**Proteins co-purifying with TAP-tagged Sap30 from budding yeast compared with an untagged control**

Rpd3L is the large form of the yeast Rpd3 histone deacetylase complex, built around the scaffold Sin3, and is recruited by DNA-binding factors to repress or activate transcription. Sap30, one of its subunits, was given a tandem affinity purification (TAP) tag at its own gene in Saccharomyces cerevisiae. The complex was purified from these cells and compared with the same purification from untagged BY4741 cells, which shows proteins that stick to the affinity resin regardless of bait.

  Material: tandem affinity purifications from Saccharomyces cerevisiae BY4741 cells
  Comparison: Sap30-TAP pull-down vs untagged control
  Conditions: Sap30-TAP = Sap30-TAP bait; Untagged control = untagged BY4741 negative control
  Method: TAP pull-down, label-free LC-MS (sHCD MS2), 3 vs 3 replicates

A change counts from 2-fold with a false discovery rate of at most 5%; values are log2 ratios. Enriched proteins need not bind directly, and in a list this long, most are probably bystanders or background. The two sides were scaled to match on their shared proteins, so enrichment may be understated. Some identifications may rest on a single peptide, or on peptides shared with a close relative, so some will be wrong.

Of 519 proteins compared, 146 were enriched.

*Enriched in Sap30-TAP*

| gene name | accession | name | log2 ratio | consistent replicates | q |
| --- | --- | --- | --- | --- | --- |
| SIN3 | P22579 | Transcriptional regulatory protein SIN3 | +11.9 | 3/3 | 0.0002 |
| PHO23 | P50947 | Transcriptional regulatory protein PHO23 | +11.6 | 3/3 | 2e-06 |
| SAP30 | P38429 | Transcriptional regulatory protein SAP30 | +11.6 | 3/3 | 1e-06 |
| UME1 | Q03010 | Transcriptional regulatory protein UME1 | +10.4 | 3/3 | 4e-07 |
| RXT3 | Q07458 | Transcriptional regulatory protein RXT3 | +10.4 | 3/3 | 4e-07 |
| DEP1 | P31385 | Transcriptional regulatory protein DEP1 | +10.2 | 3/3 | 4e-06 |
| ASH1 | P34233 | Transcriptional regulatory protein ASH1 | +10.2 | 3/3 | 3e-05 |
| CTI6 | Q08923 | Histone deacetylase complex subunit CTI6 | +10.0 | 3/3 | 2e-05 |
| SDS3 | P40505 | Transcriptional regulatory protein SDS3 | +9.7 | 3/3 | 8e-07 |
| RPD3 | P32561 | Histone deacetylase RPD3 | +9.3 | 3/3 | 1e-06 |
| ROD1 | Q02805 | Protein ROD1 | +8.3 | 3/3 | 0.0002 |
| RIO2 | P40160 | Serine/threonine-protein kinase RIO2 | +7.1 | 3/3 | 1e-05 |
| APL5 | Q08951 | AP-3 complex subunit delta | +6.5 | 3/3 | 5e-05 |
| SPN1 | Q06505 | Transcription factor SPN1 | +5.9 | 2/2 | 0.002 |
| RXT2 | P38255 | Transcriptional regulatory protein RXT2 | +5.8 | 3/3 | 0.0002 |
| RPL1A | P0CX43 | Large ribosomal subunit protein uL1A | +5.3 | 3/3 | 0.0003 |
| RTG2 | P32608 | Retrograde regulation protein 2 | +5.2 | 3/3 | 0.0001 |
| DIG1 | Q03063 | Down-regulator of invasive growth 1 | +4.8 | 3/3 | 0.0002 |
| YAP1801 | P38856 | Clathrin coat assembly protein AP180A | +4.6 | 3/3 | 3e-05 |
| CBF5 | P33322 | H/ACA ribonucleoprotein complex subunit CBF5 | +4.3 | 2/2 | 0.03 |
| ARF1 | P11076 | ADP-ribosylation factor 1 | +4.2 | 3/3 | 0.0002 |
| RPL35A | P0CX84 | Large ribosomal subunit protein uL29A | +4.1 | 3/3 | 0.001 |
| HSP82 | P02829 | ATP-dependent molecular chaperone HSP82 | +4.0 | 3/3 | 0.0003 |
| CNA1 | P23287 | Serine/threonine-protein phosphatase 2B catalytic subunit A1 | +3.9 | 3/3 | 0.002 |
| OSH6 | Q02201 | Oxysterol-binding protein homolog 6 | +3.9 | 3/3 | 0.0003 |
| RPS0A | P32905 | Small ribosomal subunit protein uS2A | +3.9 | 3/3 | 9e-05 |
| PDA1 | P16387 | Pyruvate dehydrogenase E1 component subunit alpha, mitochondrial | +3.7 | 3/3 | 0.0002 |
| MDM36 | Q06820 | Mitochondrial distribution and morphology protein 36 | +3.7 | 3/3 | 0.003 |
| DLD3 | P39976 | D-2-hydroxyglutarate--pyruvate transhydrogenase DLD3 | +3.7 | 2/2 | 0.006 |
| COQ8 | P27697 | Atypical kinase COQ8, mitochondrial | +3.6 | 3/3 | 0.0003 |
| NTH2 | P35172 | Probable trehalase | +3.6 | 2/2 | 0.0008 |
| OLA1 | P38219 | Obg-like ATPase 1 | +3.3 | 3/3 | 0.0002 |
| SPT7 | P35177 | SAGA complex subunit SPT7 | +3.3 | 3/3 | 0.0002 |
| TDA3 | P38758 | Putative oxidoreductase TDA3 | +3.2 | 3/3 | 0.0003 |
| COP1 | P53622 | Coatomer subunit alpha | +3.2 | 3/3 | 0.0006 |
| DAK1 | P54838 | Dihydroxyacetone kinase 1 | +3.2 | 3/3 | 0.003 |
| TPI1 | P00942 | Triosephosphate isomerase | +3.1 | 2/2 | 0.02 |
| BMH1 | P29311 | Protein BMH1 | +3.1 | 3/3 | 0.001 |
| AIM46 | P38885 | Altered inheritance of mitochondria protein 46, mitochondrial | +3.1 | 3/3 | 0.005 |
| RPL20A | P0CX23 | Large ribosomal subunit protein eL20A | +2.9 | 3/3 | 0.001 |
| NUM1 | Q00402 | Nuclear migration protein NUM1 | +2.8 | 3/3 | 0.003 |
| SEC31 | P38968 | Protein transport protein SEC31 | +2.7 | 3/3 | 0.001 |
| RSP5 | P39940 | E3 ubiquitin-protein ligase RSP5 | +2.7 | 3/3 | 0.009 |
| RPL7A | P05737 | Large ribosomal subunit protein uL30A | +2.7 | 3/3 | 0.01 |
| SOK1 | P40317 | Protein SOK1 | +2.6 | 3/3 | 0.008 |
| FAB1 | P34756 | 1-phosphatidylinositol 3-phosphate 5-kinase FAB1 | +2.5 | 3/3 | 0.004 |
| DET1 | Q99288 | Broad-range acid phosphatase DET1 | +2.5 | 3/3 | 0.001 |
| TDA9 | Q04545 | Probable transcription factor TDA9 | +2.4 | 3/3 | 0.009 |
| RBS1 | Q05672 | RNA-binding suppressor of PAS kinase protein 1 | +2.4 | 2/2 | 0.02 |
| RPL8B | P29453 | Large ribosomal subunit protein eL8B | +2.3 | 2/2 | 0.02 |
| GCD7 | P32502 | Translation initiation factor eIF2B subunit beta | +2.3 | 2/2 | 0.008 |
| PIB2 | P53191 | Glutamine sensor PIB2 | +2.2 | 2/2 | 0.02 |
| TSL1 | P38427 | Trehalose synthase complex regulatory subunit TSL1 | +2.2 | 3/3 | 0.01 |
| RPL27A | P0C2H6 | Large ribosomal subunit protein eL27A | +2.2 | 3/3 | 0.004 |
| UTP21 | Q06078 | U3 small nucleolar RNA-associated protein 21 | +2.2 | 2/2 | 0.006 |
| GCN20 | P43535 | Protein GCN20 | +2.2 | 3/3 | 0.01 |
| OYE2 | Q03558 | NADPH dehydrogenase 2 | +2.2 | 3/3 | 0.009 |
| CCR4 | P31384 | CCR4-Not complex 3'-5'-exoribonuclease subunit Ccr4 | +2.1 | 3/3 | 0.008 |
| RAD4 | P14736 | DNA repair protein RAD4 | +2.1 | 3/3 | 0.009 |
| YLR149C | Q99296 | Uncharacterized protein YLR149C | +2.1 | 3/3 | 0.01 |
| RPS10B | P46784 | Small ribosomal subunit protein eS10B | +2.1 | 3/3 | 0.0008 |
| FAP7 | Q12055 | Adenylate kinase isoenzyme 6 homolog FAP7 | +2.1 | 2/2 | 0.04 |
| TAF14 | P35189 | Transcription initiation factor TFIID subunit 14 | +2.0 | 3/3 | 0.006 |
| TPD3 | P31383 | Protein phosphatase PP2A regulatory subunit A | +2.0 | 3/3 | 0.01 |
| NSR1 | P27476 | Nuclear localization sequence-binding protein | +2.0 | 3/3 | 0.009 |
| TUP1 | P16649 | General transcriptional corepressor TUP1 | +1.9 | 3/3 | 0.008 |
| CPS1 | P27614 | Carboxypeptidase S | +1.9 | 3/3 | 0.004 |
| YPK1 | P12688 | Serine/threonine-protein kinase YPK1 | +1.9 | 2/2 | 0.01 |
| ARO2 | P28777 | Chorismate synthase ARO2 | +1.9 | 3/3 | 0.04 |
| RCO1 | Q04779 | Transcriptional regulatory protein RCO1 | +1.8 | 3/3 | 0.009 |
| SPO14 | P36126 | Phospholipase D1 | +1.8 | 2/2 | 0.02 |
| RPS8B | P0CX40 | Small ribosomal subunit protein eS8B | +1.8 | 3/3 | 0.004 |
| UFD4 | P33202 | Ubiquitin fusion degradation protein 4 | +1.8 | 3/3 | 0.006 |
| SIF2 | P38262 | SIR4-interacting protein SIF2 | +1.8 | 3/3 | 0.04 |
| RPS26A | P39938 | Small ribosomal subunit protein eS26A | +1.8 | 2/2 | 0.05 |
| RNQ1 | P25367 | [PIN+] prion protein RNQ1 | +1.8 | 3/3 | 0.002 |
| RAD5 | P32849 | DNA repair protein RAD5 | +1.7 | 3/3 | 0.003 |
| BCK1 | Q01389 | Serine/threonine-protein kinase BCK1/SLK1/SSP31 | +1.7 | 3/3 | 0.02 |
| COQ1 | P18900 | Hexaprenyl pyrophosphate synthase, mitochondrial | +1.7 | 3/3 | 0.05 |
| MET18 | P40469 | DNA repair/transcription protein MET18/MMS19 | +1.6 | 2/2 | 0.05 |
| SSL1 | Q04673 | General transcription and DNA repair factor IIH subunit SSL1 | +1.6 | 3/3 | 0.006 |
| RPL15A | P05748 | Large ribosomal subunit protein eL15A | +1.6 | 2/2 | 0.05 |
| GYP1 | Q08484 | GTPase-activating protein GYP1 | +1.5 | 3/3 | 0.02 |
| LST8 | P41318 | Target of rapamycin complex subunit LST8 | +1.5 | 2/2 | 0.03 |
| SEC7 | P11075 | ADP-ribosylation factor guanine nucleotide-exchange factor SEC7 | +1.5 | 3/3 | 0.02 |
| ENT3 | P47160 | Epsin-3 | +1.5 | 2/2 | 0.02 |
| TPS3 | P38426 | Trehalose synthase complex regulatory subunit TPS3 | +1.5 | 3/3 | 0.008 |
| PGK1 | P00560 | Phosphoglycerate kinase | +1.5 | 3/3 | 0.03 |
| GSP2 | P32836 | GTP-binding nuclear protein GSP2/CNR2 | +1.4 | 3/3 | 0.01 |
| RPS24A | P0CX31 | Small ribosomal subunit protein eS24A | +1.4 | 3/3 | 0.03 |
| RPL3 | P14126 | Large ribosomal subunit protein uL3 | +1.4 | 3/3 | 0.04 |
| RPL32 | P38061 | Large ribosomal subunit protein eL32 | +1.4 | 3/3 | 0.01 |
| SPC42 | P36094 | Spindle pole body component SPC42 | +1.3 | 3/3 | 0.04 |
| GLC7 | P32598 | Serine/threonine-protein phosphatase PP1-2 | +1.3 | 2/2 | 0.04 |
| LAT1 | P12695 | Dihydrolipoyllysine-residue acetyltransferase component of pyruvate dehydrogenase complex, mitochondrial | +1.2 | 3/3 | 0.02 |
| VPS13 | Q07878 | Intermembrane lipid transfer protein VPS13 | +1.2 | 3/3 | 0.02 |
| IES1 | P43579 | Ino eighty subunit 1 | +1.2 | 3/3 | 0.04 |
| CDC3 | P32457 | Cell division control protein 3 | +1.2 | 3/3 | 0.03 |
| TRM1 | P15565 | tRNA (guanine(26)-N(2))-dimethyltransferase, mitochondrial | +1.2 | 3/3 | 0.01 |
| SSA1 | P10591 | Heat shock protein SSA1 | +1.2 | 3/3 | 0.03 |
| MDJ1 | P35191 | DnaJ homolog 1, mitochondrial | +1.1 | 3/3 | 0.01 |
| SEC26 | P41810 | Coatomer subunit beta | +1.1 | 3/3 | 0.02 |
| ENO2 | P00925 | Enolase 2 | +1.1 | 3/3 | 0.05 |
| SPT8 | P38915 | SAGA complex subunit SPT8 | +1.1 | 3/3 | 0.03 |

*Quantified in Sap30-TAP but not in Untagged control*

| symbol | accession | description | replicates detected |
| --- | --- | --- | --- |
| FUN19 | P28003 | SWIRM domain-containing protein FUN19 | 3/3 |
| YRB1 | P41920 | Ran-specific GTPase-activating protein 1 | 3/3 |
| YTA6 | P40328 | Probable 26S proteasome subunit YTA6 | 3/3 |
| SET1 | P38827 | Histone-lysine N-methyltransferase, H3 lysine-4 specific | 3/3 |
| SER2 | P42941 | Phosphoserine phosphatase | 3/3 |
| UME6 | P39001 | Transcriptional regulatory protein UME6 | 3/3 |
| HRD3 | Q05787 | ERAD-associated E3 ubiquitin-protein ligase component HRD3 | 3/3 |
| ALG13 | P53178 | UDP-N-acetylglucosamine transferase subunit ALG13 | 3/3 |
| RFC1 | P38630 | Replication factor C subunit 1 | 3/3 |
| TLG2 | Q08144 | t-SNARE affecting a late Golgi compartment protein 2 | 3/3 |
| ISW2 | Q08773 | ISWI chromatin-remodeling complex ATPase ISW2 | 3/3 |
| BMH2 | P34730 | Protein BMH2 | 3/3 |
| CPP1 | P38216 | Lipid-anchored plasma membrane protein CPP1 | 3/3 |
| SNF4 | P12904 | 5'-AMP-activated protein kinase subunit gamma | 3/3 |
| RPL4A | P10664 | Large ribosomal subunit protein uL4A | 3/3 |
| JHD2 | P47156 | Histone demethylase JHD2 | 3/3 |
| GEM1 | P39722 | Mitochondrial Rho GTPase 1 | 3/3 |
| JJJ2 | P46997 | J protein JJJ2 | 3/3 |
| CKB2 | P38930 | Casein kinase II subunit beta' | 3/3 |
| TY1B-H | O13535 | Transposon Ty1-H Gag-Pol polyprotein | 3/3 |
| RDL1 | Q12305 | Thiosulfate:glutathione sulfurtransferase | 3/3 |
| YPL150W | Q12152 | Putative serine/threonine-protein kinase YPL150W | 3/3 |
| MCR1 | P36060 | NADH-cytochrome b5 reductase 2 | 3/3 |
| SRO9 | P25567 | RNA-binding protein SRO9 | 3/3 |
| RPS9A | O13516 | Small ribosomal subunit protein uS4A | 3/3 |
| IMD4 | P50094 | Inosine-5'-monophosphate dehydrogenase 4 | 3/3 |
| SSF2 | Q12153 | Ribosome biogenesis protein SSF2 | 3/3 |
| RPL8A | P17076 | Large ribosomal subunit protein eL8A | 3/3 |
| REX4 | Q08237 | RNA exonuclease 4 | 3/3 |
| SNU13 | P39990 | 13 kDa ribonucleoprotein-associated protein | 3/3 |
| YOR338W | Q99326 | SWIRM domain-containing protein YOR338W | 3/3 |
| CDC42 | P19073 | Cell division control protein 42 | 3/3 |
| APC4 | Q04601 | Anaphase-promoting complex subunit 4 | 3/3 |
| SET3 | P36124 | SET domain-containing protein 3 | 3/3 |
| RKM3 | P38222 | Ribosomal lysine N-methyltransferase 3 | 3/3 |
| SPP41 | P38904 | Protein SPP41 | 3/3 |
| KTR3 | P38130 | Probable mannosyltransferase KTR3 | 3/3 |
| NOT5 | Q12514 | General negative regulator of transcription subunit 5 | 3/3 |
| KSS1 | P14681 | Mitogen-activated protein kinase KSS1 | 3/3 |
| NUP192 | P47054 | Nucleoporin NUP192 | 3/3 |
| PEP5 | P12868 | E3 ubiquitin-protein ligase PEP5 | 3/3 |
| ADK1 | P07170 | Adenylate kinase | 3/3 |

The most enriched proteins are Rpd3L subunits: Sin3, Pho23, Sap30, Ume1, Rxt3, Dep1, Sds3 and Rpd3, along with Ash1 and Cti6; the subunit Rxt2 is also enriched, less strongly. The DNA-binding repressor Ume6, which contacts the PAH2 domain of Sin3, was detected only with the bait. Lower in the list are ribosomal proteins, chaperones and a glycolytic enzyme, which commonly carry over in affinity purifications.